== Bacillus subtilis yonI – SPbeta prophage-derived uncharacterized protein YonI [O31949] ==

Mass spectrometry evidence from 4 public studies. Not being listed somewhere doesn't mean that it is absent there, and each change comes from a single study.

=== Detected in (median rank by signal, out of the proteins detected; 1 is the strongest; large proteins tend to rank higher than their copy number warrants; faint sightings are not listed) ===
- cultured cells | #710 of 2000 (2 studies, 450 to 970)
- spores and germinating cells | #760 of 1500 (1 study)
- pellicle biofilm | #1500 of 2500 (1 study)

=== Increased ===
- Bacillus subtilis cultures grown in LB medium at 37 °C | 15 min at 54 °C vs before heat shock, wild type | 2.1× (n=3)
- Bacillus subtilis cultures grown in LB medium at 37 °C | 30 min at 54 °C vs before heat shock, wild type | 2.5× (n=3)
- Bacillus subtilis cultures grown in LB medium at 37 °C | 30 min at 54 °C vs before heat shock, ymcA deletion | 2.6× (n=3)
- Bacillus subtilis cultures grown in LB medium at 37 °C | 60 min at 54 °C vs before heat shock, ymcA deletion | 3.6× (n=3)